EML2 – EMAP like 2 in Felis catus

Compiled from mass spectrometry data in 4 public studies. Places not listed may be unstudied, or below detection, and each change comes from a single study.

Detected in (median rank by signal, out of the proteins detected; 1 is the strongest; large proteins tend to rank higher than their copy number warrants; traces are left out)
adipose tissue — #81 of 350 (1 study)
connective tissue — #440 of 1800 (1 study)
skeletal muscle — #780 of 2100 (1 study)
renal medulla — #1100 of 2400 (1 study)
renal cortex — #1100 of 2600 (1 study)
oocytes — #1300 of 3200 (1 study)
blood serum — #900 of 1600 (1 study)